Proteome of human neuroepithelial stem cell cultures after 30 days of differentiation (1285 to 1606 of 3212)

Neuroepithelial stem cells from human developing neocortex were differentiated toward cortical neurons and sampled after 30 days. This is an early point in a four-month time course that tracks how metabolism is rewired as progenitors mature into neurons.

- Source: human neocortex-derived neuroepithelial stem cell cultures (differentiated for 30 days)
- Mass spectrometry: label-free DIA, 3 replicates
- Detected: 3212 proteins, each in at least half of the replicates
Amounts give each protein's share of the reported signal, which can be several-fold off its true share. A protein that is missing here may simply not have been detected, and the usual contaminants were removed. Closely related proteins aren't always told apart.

rank	gene	accession	protein_name	amount (%)
1285	CYFIP1	Q7L576	Cytoplasmic FMR1-interacting protein 1	0.014
1286	NUDT21	O43809	Cleavage and polyadenylation specificity factor subunit 5	0.014
1287	FERMT2	Q96AC1	Fermitin family homolog 2	0.014
1288	PBDC1	Q9BVG4	Protein PBDC1	0.014
1289	CDK1	P06493	Cyclin-dependent kinase 1	0.014
1290	DBT	P11182	Lipoamide acyltransferase component of branched-chain alpha-keto acid dehydrogenase complex, mitochondrial	0.014
1291	SMC1A	Q14683	Structural maintenance of chromosomes protein 1A	0.014
1292	ERGIC3	Q9Y282	Endoplasmic reticulum-Golgi intermediate compartment protein 3	0.014
1293	IPO4	Q8TEX9	Importin-4	0.014
1294	CLINT1	Q14677	Clathrin interactor 1	0.014
1295	SH3GLB1	Q9Y371	Endophilin-B1	0.014
1296	PKN2	Q16513	Serine/threonine-protein kinase N2	0.014
1297	SPAG9	O60271	C-Jun-amino-terminal kinase-interacting protein 4	0.014
1298	ACTR10	Q9NZ32	Actin-related protein 10	0.014
1299	ECI1	P42126	Enoyl-CoA delta isomerase 1, mitochondrial	0.014
1300	SNRPA	P09012	U1 small nuclear ribonucleoprotein A	0.014
1301	SUMO1P1	G2XKQ0	Small ubiquitin-related modifier 5	0.014
1302	EIF4G2	P78344	Eukaryotic translation initiation factor 4 gamma 2	0.014
1303	IDH3B	O43837	Isocitrate dehydrogenase [NAD] subunit beta, mitochondrial	0.014
1304	RMDN3	Q96TC7	Regulator of microtubule dynamics protein 3	0.014
1305	PITHD1	Q9GZP4	PITH domain-containing protein 1	0.014
1306	NDUFA11	Q86Y39	NADH dehydrogenase [ubiquinone] 1 alpha subcomplex subunit 11	0.014
1307	NQO2	P16083	Ribosyldihydronicotinamide dehydrogenase [quinone]	0.014
1308	NENF	Q9UMX5	Neudesin	0.014
1309	NOS1AP	O75052	Carboxyl-terminal PDZ ligand of neuronal nitric oxide synthase protein	0.014
1310	CSNK2A2	P19784	Casein kinase II subunit alpha'	0.014
1311	RBM39	Q14498	RNA-binding protein 39	0.014
1312	FDPS	P14324	Farnesyl pyrophosphate synthase	0.014
1313	TM9SF1	O15321	Transmembrane 9 superfamily member 1	0.014
1314	SUN1	O94901	SUN domain-containing protein 1	0.014
1315	PPID	Q08752	Peptidyl-prolyl cis-trans isomerase D	0.014
1316	BAG2	O95816	BAG family molecular chaperone regulator 2	0.014
1317	PLOD3	O60568	Multifunctional procollagen lysine hydroxylase and glycosyltransferase LH3	0.014
1318	ARVCF	O00192	Splicing regulator ARVCF	0.014
1319	ATP1B1	P05026	Sodium/potassium-transporting ATPase subunit beta-1	0.014
1320	CHD4	Q14839	Chromodomain-helicase-DNA-binding protein 4	0.014
1321	ABR	Q12979	Active breakpoint cluster region-related protein	0.014
1322	CRAT	P43155	Carnitine O-acetyltransferase	0.013
1323	SARS1	P49591	Serine--tRNA ligase, cytoplasmic	0.013
1324	ZRANB2	O95218	Zinc finger Ran-binding domain-containing protein 2	0.013
1325	PFDN2	Q9UHV9	Prefoldin subunit 2	0.013
1326	EPB41L3	Q9Y2J2	Band 4.1-like protein 3	0.013
1327	NIBAN2	Q96TA1	Protein Niban 2	0.013
1328	PPP4C	P60510	Serine/threonine-protein phosphatase 4 catalytic subunit	0.013
1329	TOMM34	Q15785	Mitochondrial import receptor subunit TOM34	0.013
1330	BCKDHB	P21953	2-oxoisovalerate dehydrogenase subunit beta, mitochondrial	0.013
1331	SAFB	Q15424	Scaffold attachment factor B1	0.013
1332	SRP72	O76094	Signal recognition particle subunit SRP72	0.013
1333	UBAP2L	Q14157	Ubiquitin-associated protein 2-like	0.013
1334	SRGAP3	O43295	SLIT-ROBO Rho GTPase-activating protein 3	0.013
1335	SF3B2	Q13435	Splicing factor 3B subunit 2	0.013
1336	EMC2	Q15006	ER membrane protein complex subunit 2	0.013
1337	FECH	P22830	Ferrochelatase, mitochondrial	0.013
1338	LARP7	Q4G0J3	La-related protein 7	0.013
1339	ARL8A	Q96BM9	ADP-ribosylation factor-like protein 8A	0.013
1340	EIF3A	Q14152	Eukaryotic translation initiation factor 3 subunit A	0.013
1341	UBQLN2	Q9UHD9	Ubiquilin-2	0.013
1342	UBR4	Q5T4S7	E3 ubiquitin-protein ligase UBR4	0.013
1343	CHID1	Q9BWS9	Chitinase domain-containing protein 1	0.013
1344	PHF5A	Q7RTV0	PHD finger-like domain-containing protein 5A	0.013
1345	TP53I3	Q53FA7	Quinone oxidoreductase PIG3	0.013
1346	CAPZA2	P47755	F-actin-capping protein subunit alpha-2	0.013
1347	MRPL37	Q9BZE1	Large ribosomal subunit protein mL37	0.013
1348	TRA2B	P62995	Transformer-2 protein homolog beta	0.013
1349	COX6B1	P14854	Cytochrome c oxidase subunit 6B1	0.013
1350	THNSL1	Q8IYQ7	Threonine synthase-like 1	0.013
1351	MCCC1	Q96RQ3	Methylcrotonoyl-CoA carboxylase subunit alpha, mitochondrial	0.013
1352	MRPS31	Q92665	Small ribosomal subunit protein mS31	0.013
1353	SARM1	Q6SZW1	NAD(+) hydrolase SARM1	0.013
1354	METAP2	P50579	Methionine aminopeptidase 2	0.013
1355	NUP88	Q99567	Nuclear pore complex protein Nup88	0.013
1356	CSTF3	Q12996	Cleavage stimulation factor subunit 3	0.013
1357	PCNP	Q8WW12	PEST proteolytic signal-containing nuclear protein	0.013
1358	WDR11	Q9BZH6	WD repeat-containing protein 11	0.013
1359	SORT1	Q99523	Sortilin	0.013
1360	TMEM179B	Q7Z7N9	Transmembrane protein 179B	0.013
1361	NAXE	Q8NCW5	NAD(P)H-hydrate epimerase	0.013
1362	EIF3E	P60228	Eukaryotic translation initiation factor 3 subunit E	0.013
1363	CORO1B	Q9BR76	Coronin-1B	0.013
1364	COPS6	Q7L5N1	COP9 signalosome complex subunit 6	0.013
1365	RHOG	P84095	Rho-related GTP-binding protein RhoG	0.013
1366	CRK	P46108	Adapter molecule crk	0.013
1367	BBS7	Q8IWZ6	BBSome complex member BBS7	0.013
1368	MRPL2	Q5T653	Large ribosomal subunit protein uL2m	0.013
1369	PRPF3	O43395	U4/U6 small nuclear ribonucleoprotein Prp3	0.013
1370	TPR	P12270	Nucleoprotein TPR	0.013
1371	PLOD2	O00469	Procollagen-lysine,2-oxoglutarate 5-dioxygenase 2	0.013
1372	SF3A3	Q12874	Splicing factor 3A subunit 3	0.013
1373	MYADM	Q96S97	Myeloid-associated differentiation marker	0.013
1374	TM9SF2	Q99805	Transmembrane 9 superfamily member 2	0.013
1375	CARS1	P49589	Cysteine--tRNA ligase, cytoplasmic	0.013
1376	NOLC1	Q14978	Nucleolar and coiled-body phosphoprotein 1	0.013
1377	RAB3GAP2	Q9H2M9	Rab3 GTPase-activating protein non-catalytic subunit	0.013
1378	RAB4A	P20338	Ras-related protein Rab-4A	0.013
1379	FAH	P16930	Fumarylacetoacetase	0.013
1380	GNL1	P36915	Guanine nucleotide-binding protein-like 1	0.012
1381	CAP2	P40123	Adenylyl cyclase-associated protein 2	0.012
1382	MRPS9	P82933	Small ribosomal subunit protein uS9m	0.012
1383	SNRPB2	P08579	U2 small nuclear ribonucleoprotein B''	0.012
1384	LSM2	Q9Y333	U6 snRNA-associated Sm-like protein LSm2	0.012
1385	OSGEP	Q9NPF4	tRNA N6-adenosine threonylcarbamoyltransferase	0.012
1386	ARPC1A	Q92747	Actin-related protein 2/3 complex subunit 1A	0.012
1387	GLRX3	O76003	Glutaredoxin-3	0.012
1388	SNX1	Q13596	Sorting nexin-1	0.012
1389	FABP5	Q01469	Fatty acid-binding protein 5	0.012
1390	RAVER1	Q8IY67	Ribonucleoprotein PTB-binding 1	0.012
1391	HMGCS1	Q01581	Hydroxymethylglutaryl-CoA synthase, cytoplasmic	0.012
1392	SEC13	P55735	Protein SEC13 homolog	0.012
1393	PDPR	Q8NCN5	Pyruvate dehydrogenase phosphatase regulatory subunit, mitochondrial	0.012
1394	STUB1	Q9UNE7	E3 ubiquitin-protein ligase CHIP	0.012
1395	PAK2	Q13177	Serine/threonine-protein kinase PAK 2	0.012
1396	CLIP2	Q9UDT6	CAP-Gly domain-containing linker protein 2	0.012
1397	RAB14	P61106	Ras-related protein Rab-14	0.012
1398	SNX5	Q9Y5X3	Sorting nexin-5	0.012
1399	ALDH18A1	P54886	Delta-1-pyrroline-5-carboxylate synthase	0.012
1400	UBE2V2	Q15819	Ubiquitin-conjugating enzyme E2 variant 2	0.012
1401	D2HGDH	Q8N465	D-2-hydroxyglutarate dehydrogenase, mitochondrial	0.012
1402	CPD	O75976	Carboxypeptidase D	0.012
1403	AGPS	O00116	Alkyldihydroxyacetonephosphate synthase, peroxisomal	0.012
1404	GALNT2	Q10471	Polypeptide N-acetylgalactosaminyltransferase 2	0.012
1405	COASY	Q13057	Bifunctional coenzyme A synthase	0.012
1406	NME2	P22392	Nucleoside diphosphate kinase B	0.012
1407	TMX2	Q9Y320	Thioredoxin-related transmembrane protein 2	0.012
1408	CUL5	Q93034	Cullin-5	0.012
1409	CSK	P41240	Tyrosine-protein kinase CSK	0.012
1410	NUP205	Q92621	Nuclear pore complex protein Nup205	0.012
1411	COPS3	Q9UNS2	COP9 signalosome complex subunit 3	0.012
1412	AMPH	P49418	Amphiphysin	0.012
1413	DBNL	Q9UJU6	Drebrin-like protein	0.012
1414	CLPTM1	O96005	Putative lipid scramblase CLPTM1	0.012
1415	NDUFA8	P51970	NADH dehydrogenase [ubiquinone] 1 alpha subcomplex subunit 8	0.012
1416	PIGT	Q969N2	GPI-anchor transamidase component PIGT	0.012
1417	RPS27	P42677	Small ribosomal subunit protein eS27	0.012
1418	GTF2F1	P35269	General transcription factor IIF subunit 1	0.012
1419	GNB4	Q9HAV0	Guanine nucleotide-binding protein subunit beta-4	0.012
1420	NEK9	Q8TD19	Serine/threonine-protein kinase Nek9	0.012
1421	FKBP8	Q14318	Peptidyl-prolyl cis-trans isomerase FKBP8	0.012
1422	ZNF326	Q5BKZ1	DBIRD complex subunit ZNF326	0.012
1423	EIF3G	O75821	Eukaryotic translation initiation factor 3 subunit G	0.012
1424	HDGFL3	Q9Y3E1	Hepatoma-derived growth factor-related protein 3	0.012
1425	C1orf198	Q9H425	Uncharacterized protein C1orf198	0.012
1426	EIF1AX	P47813	Eukaryotic translation initiation factor 1A, X-chromosomal	0.012
1427	VPS16	Q9H269	Vacuolar protein sorting-associated protein 16 homolog	0.012
1428	PABPC4	Q13310	Polyadenylate-binding protein 4	0.012
1429	PPIH	O43447	Peptidyl-prolyl cis-trans isomerase H	0.012
1430	SMS	P52788	Spermine synthase	0.012
1431	TMED1	Q13445	Transmembrane emp24 domain-containing protein 1	0.012
1432	MESD	Q14696	LRP chaperone MESD	0.012
1433	DNAJC3	Q13217	DnaJ homolog subfamily C member 3	0.012
1434	NDUFA12	Q9UI09	NADH dehydrogenase [ubiquinone] 1 alpha subcomplex subunit 12	0.012
1435	GOLM1	Q8NBJ4	Golgi membrane protein 1	0.012
1436	L3HYPDH	Q96EM0	Trans-3-hydroxy-L-proline dehydratase	0.012
1437	KHDRBS3	O75525	KH domain-containing, RNA-binding, signal transduction-associated protein 3	0.012
1438	RUFY1	Q96T51	RUN and FYVE domain-containing protein 1	0.012
1439	NUP160	Q12769	Nuclear pore complex protein Nup160	0.012
1440	MAPK8IP3	Q9UPT6	C-Jun-amino-terminal kinase-interacting protein 3	0.012
1441	RCN1	Q15293	Reticulocalbin-1	0.012
1442	NPC1	O15118	NPC intracellular cholesterol transporter 1	0.012
1443	CD81	P60033	CD81 antigen	0.012
1444	PPIL3	Q9H2H8	Peptidyl-prolyl cis-trans isomerase-like 3	0.012
1445	DDRGK1	Q96HY6	DDRGK domain-containing protein 1	0.012
1446	RSL1D1	O76021	Ribosomal L1 domain-containing protein 1	0.012
1447	DUT	P33316	Deoxyuridine 5'-triphosphate nucleotidohydrolase, mitochondrial	0.012
1448	YKT6	O15498	Synaptobrevin homolog YKT6	0.012
1449	OSBP	P22059	Oxysterol-binding protein 1	0.012
1450	DNAJB6	O75190	DnaJ homolog subfamily B member 6	0.012
1451	DNPEP	Q9ULA0	Aspartyl aminopeptidase	0.012
1452	ARSB	P15848	Arylsulfatase B	0.012
1453	ENDOD1	O94919	Endonuclease domain-containing 1 protein	0.012
1454	ATAD3C	Q5T2N8	ATPase family AAA domain-containing protein 3C	0.012
1455	GGCX	P38435	Vitamin K-dependent gamma-carboxylase	0.012
1456	CUTA	O60888	Protein CutA	0.012
1457	EIF5B	O60841	Eukaryotic translation initiation factor 5B	0.012
1458	POLR2B	P30876	DNA-directed RNA polymerase II subunit RPB2	0.012
1459	CEP170	Q5SW79	Centrosomal protein of 170 kDa	0.012
1460	RRM2B	Q7LG56	Ribonucleoside-diphosphate reductase subunit M2 B	0.012
1461	PSIP1	O75475	PC4 and SFRS1-interacting protein	0.012
1462	NME7	Q9Y5B8	Nucleoside diphosphate kinase homolog 7	0.012
1463	TIGAR	Q9NQ88	Fructose-2,6-bisphosphatase TIGAR	0.012
1464	HNRNPH2	P55795	Heterogeneous nuclear ribonucleoprotein H2	0.012
1465	RBM12	Q9NTZ6	RNA-binding protein 12	0.012
1466	SRP9	P49458	Signal recognition particle 9 kDa protein	0.012
1467	GSN	P06396	Gelsolin	0.011
1468	CIAO1	O76071	Probable cytosolic iron-sulfur protein assembly protein CIAO1	0.011
1469	TOMM40	O96008	Mitochondrial import receptor subunit TOM40 homolog	0.011
1470	GFM1	Q96RP9	Elongation factor G, mitochondrial	0.011
1471	ACTR1A	P61163	Alpha-centractin	0.011
1472	WDR35	Q9P2L0	WD repeat-containing protein 35	0.011
1473	LBR	Q14739	Delta(14)-sterol reductase LBR	0.011
1474	APPL2	Q8NEU8	DCC-interacting protein 13-beta	0.011
1475	PGP	A6NDG6	Glycerol-3-phosphate phosphatase	0.011
1476	PURB	Q96QR8	Transcriptional regulator protein Pur-beta	0.011
1477	GNA11	P29992	Guanine nucleotide-binding protein subunit alpha-11	0.011
1478	TOP1	P11387	DNA topoisomerase 1	0.011
1479	GPI	P06744	Glucose-6-phosphate isomerase	0.011
1480	DNAJB1	P25685	DnaJ homolog subfamily B member 1	0.011
1481	EIF2S2	P20042	Eukaryotic translation initiation factor 2 subunit 2	0.011
1482	SDHB	P21912	Succinate dehydrogenase [ubiquinone] iron-sulfur subunit, mitochondrial	0.011
1483	COPE	O14579	Coatomer subunit epsilon	0.011
1484	CLPB	Q9H078	Mitochondrial disaggregase	0.011
1485	MRPL41	Q8IXM3	Large ribosomal subunit protein mL41	0.011
1486	MYO6	Q9UM54	Unconventional myosin-VI	0.011
1487	MRI1	Q9BV20	Methylthioribose-1-phosphate isomerase	0.011
1488	BLVRB	P30043	Flavin reductase (NADPH)	0.011
1489	PREP	P48147	Prolyl endopeptidase	0.011
1490	GSTM2	P28161	Glutathione S-transferase Mu 2	0.011
1491	TJP1	Q07157	Tight junction protein 1	0.011
1492	TIPRL	O75663	TIP41-like protein	0.011
1493	HIKESHI	Q53FT3	Protein Hikeshi	0.011
1494	LRATD2	Q96KN1	Protein LRATD2	0.011
1495	STAT3	P40763	Signal transducer and activator of transcription 3	0.011
1496	ILVBL	A1L0T0	2-hydroxyacyl-CoA lyase 2	0.011
1497	CTBP2	P56545	C-terminal-binding protein 2	0.011
1498	USP9X	Q93008	Ubiquitin carboxyl-terminal hydrolase 9X	0.011
1499	CARS2	Q9HA77	Probable cysteine--tRNA ligase, mitochondrial	0.011
1500	DDX39B	Q13838	Spliceosome RNA helicase DDX39B	0.011
1501	CBX1	P83916	Chromobox protein homolog 1	0.011
1502	SLIRP	Q9GZT3	SRA stem-loop-interacting RNA-binding protein, mitochondrial	0.011
1503	LUC7L2	Q9Y383	Putative RNA-binding protein Luc7-like 2	0.011
1504	RALA	P11233	Ras-related protein Ral-A	0.011
1505	SKIC3	Q6PGP7	Superkiller complex protein 3	0.011
1506	IQGAP2	Q13576	Ras GTPase-activating-like protein IQGAP2	0.011
1507	SSR4	P51571	Translocon-associated protein subunit delta	0.011
1508	GMPS	P49915	GMP synthase [glutamine-hydrolyzing]	0.011
1509	CISD2	Q8N5K1	CDGSH iron-sulfur domain-containing protein 2	0.011
1510	PPP1R12A	O14974	Protein phosphatase 1 regulatory subunit 12A	0.011
1511	STING1	Q86WV6	Stimulator of interferon genes protein	0.011
1512	MECR	Q9BV79	Enoyl-[acyl-carrier-protein] reductase, mitochondrial	0.011
1513	PPCS	Q9HAB8	Phosphopantothenate--cysteine ligase	0.011
1514	WDR54	Q9H977	WD repeat-containing protein 54	0.011
1515	PDCD6IP	Q8WUM4	Programmed cell death 6-interacting protein	0.011
1516	H6PD	O95479	GDH/6PGL endoplasmic bifunctional protein	0.011
1517	EPS15L1	Q9UBC2	Epidermal growth factor receptor substrate 15-like 1	0.011
1518	GMPR	P36959	GMP reductase 1	0.011
1519	PICALM	Q13492	Phosphatidylinositol-binding clathrin assembly protein	0.011
1520	TIMM50	Q3ZCQ8	Mitochondrial import inner membrane translocase subunit TIM50	0.011
1521	SNRPD1	P62314	Small nuclear ribonucleoprotein Sm D1	0.011
1522	VPS13C	Q709C8	Intermembrane lipid transfer protein VPS13C	0.011
1523	CMPK1	P30085	UMP-CMP kinase	0.011
1524	MRPL22	Q9NWU5	Large ribosomal subunit protein uL22m	0.011
1525	SEPTIN10	Q9P0V9	Septin-10	0.011
1526	ACACA	Q13085	Acetyl-CoA carboxylase 1	0.011
1527	TBC1D15	Q8TC07	TBC1 domain family member 15	0.011
1528	TTC1	Q99614	Tetratricopeptide repeat protein 1	0.011
1529	NCLN	Q969V3	BOS complex subunit NCLN	0.011
1530	CLASP2	O75122	CLIP-associating protein 2	0.011
1531	FAM120C	Q9NX05	Constitutive coactivator of PPAR-gamma-like protein 2	0.011
1532	ETFDH	Q16134	Electron transfer flavoprotein-ubiquinone oxidoreductase, mitochondrial	0.011
1533	HINT2	Q9BX68	Adenosine 5'-monophosphoramidase HINT2	0.011
1534	PTPMT1	Q8WUK0	Phosphatidylglycerophosphatase and protein-tyrosine phosphatase 1	0.011
1535	RPA1	P27694	Replication protein A 70 kDa DNA-binding subunit	0.011
1536	UQCRFS1	P47985	Cytochrome b-c1 complex subunit Rieske, mitochondrial	0.011
1537	RPL21	P46778	Large ribosomal subunit protein eL21	0.011
1538	SPART	Q8N0X7	Spartin	0.011
1539	DIPK2A	Q8NDZ4	Divergent protein kinase domain 2A	0.011
1540	GUSB	P08236	Beta-glucuronidase	0.011
1541	FUS	P35637	RNA-binding protein FUS	0.011
1542	EIF6	P56537	Eukaryotic translation initiation factor 6	0.011
1543	DHRS4	Q9BTZ2	Dehydrogenase/reductase SDR family member 4	0.011
1544	HSPA13	P48723	Heat shock 70 kDa protein 13	0.011
1545	GTF2F2	P13984	General transcription factor IIF subunit 2	0.011
1546	ADK	P55263	Adenosine kinase	0.011
1547	MAGT1	Q9H0U3	Dolichyl-diphosphooligosaccharide--protein glycosyltransferase subunit MAGT1	0.011
1548	RBM10	P98175	RNA-binding protein 10	0.011
1549	CNPY4	Q8N129	Protein canopy homolog 4	0.011
1550	MYH15	Q9Y2K3	Myosin-15	0.011
1551	AGRN	O00468	Agrin	0.011
1552	FAM169A	Q9Y6X4	Soluble lamin-associated protein of 75 kDa	0.011
1553	PAPSS1	O43252	Bifunctional 3'-phosphoadenosine 5'-phosphosulfate synthase 1	0.011
1554	EIF2B5	Q13144	Translation initiation factor eIF2B subunit epsilon	0.011
1555	DPY19L1	Q2PZI1	Protein C-mannosyl-transferase DPY19L1	0.01
1556	DHCR24	Q15392	Delta(24)-sterol reductase	0.01
1557	BBS2	Q9BXC9	BBSome complex member BBS2	0.01
1558	AP3D1	O14617	AP-3 complex subunit delta-1	0.01
1559	INF2	Q27J81	Inverted formin-2	0.01
1560	WDFY1	Q8IWB7	WD repeat and FYVE domain-containing protein 1	0.01
1561	PIGS	Q96S52	GPI-anchor transamidase component PIGS	0.01
1562	VAT1L	Q9HCJ6	Synaptic vesicle membrane protein VAT-1 homolog-like	0.01
1563	SEC23B	Q15437	Protein transport protein Sec23B	0.01
1564	IPO7	O95373	Importin-7	0.01
1565	NUP107	P57740	Nuclear pore complex protein Nup107	0.01
1566	PLEKHA7	Q6IQ23	Pleckstrin homology domain-containing family A member 7	0.01
1567	GTPBP1	O00178	GTP-binding protein 1	0.01
1568	TMEM11	P17152	Transmembrane protein 11, mitochondrial	0.01
1569	RAB13	P51153	Ras-related protein Rab-13	0.01
1570	CCS	O14618	Copper chaperone for superoxide dismutase	0.01
1571	PPP1R2	P41236	Protein phosphatase inhibitor 2	0.01
1572	CORO7	P57737	Coronin-7	0.01
1573	STK33	Q9BYT3	Serine/threonine-protein kinase 33	0.01
1574	CRYZL1	O95825	Quinone oxidoreductase-like protein 1	0.01
1575	MRPS34	P82930	Small ribosomal subunit protein mS34	0.01
1576	PRRC1	Q96M27	Protein PRRC1	0.01
1577	SNX6	Q9UNH7	Sorting nexin-6	0.01
1578	TIMM44	O43615	Mitochondrial import inner membrane translocase subunit TIM44	0.01
1579	GLIPR2	Q9H4G4	Golgi-associated plant pathogenesis-related protein 1	0.01
1580	MRPS22	P82650	Small ribosomal subunit protein mS22	0.01
1581	DNAAF10	Q96MX6	Dynein axonemal assembly factor 10	0.01
1582	CRTAP	O75718	Cartilage-associated protein	0.01
1583	EML4	Q9HC35	Echinoderm microtubule-associated protein-like 4	0.01
1584	CPPED1	Q9BRF8	Serine/threonine-protein phosphatase CPPED1	0.01
1585	SMARCC2	Q8TAQ2	SWI/SNF complex subunit SMARCC2	0.01
1586	NAXD	Q8IW45	ATP-dependent (S)-NAD(P)H-hydrate dehydratase	0.01
1587	APP	P05067	Amyloid-beta precursor protein	0.01
1588	SCFD1	Q8WVM8	Sec1 family domain-containing protein 1	0.01
1589	SLC25A22	Q9H936	Mitochondrial glutamate carrier 1	0.01
1590	IK	Q13123	Protein Red	0.01
1591	ADSL	P30566	Adenylosuccinate lyase	0.01
1592	RHOB	P62745	Rho-related GTP-binding protein RhoB	0.01
1593	MRPL45	Q9BRJ2	Large ribosomal subunit protein mL45	0.01
1594	THY1	P04216	Thy-1 membrane glycoprotein	0.01
1595	SRPRB	Q9Y5M8	Signal recognition particle receptor subunit beta	0.01
1596	SCD5	Q86SK9	Stearoyl-CoA desaturase 5	0.01
1597	MRPS5	P82675	Small ribosomal subunit protein uS5m	0.01
1598	RAB8B	Q92930	Ras-related protein Rab-8B	0.01
1599	NUP210	Q8TEM1	Nuclear pore membrane glycoprotein 210	0.01
1600	ATP6V1H	Q9UI12	V-type proton ATPase subunit H	0.01
1601	PRKAR1A	P10644	cAMP-dependent protein kinase type I-alpha regulatory subunit	0.01
1602	TNPO3	Q9Y5L0	Transportin-3	0.01
1603	EIF2B4	Q9UI10	Translation initiation factor eIF2B subunit delta	0.01
1604	NAA15	Q9BXJ9	N-alpha-acetyltransferase 15, NatA auxiliary subunit	0.01
1605	TTC38	Q5R3I4	Tetratricopeptide repeat protein 38	0.01
1606	NCOA5	Q9HCD5	Nuclear receptor coactivator 5	0.01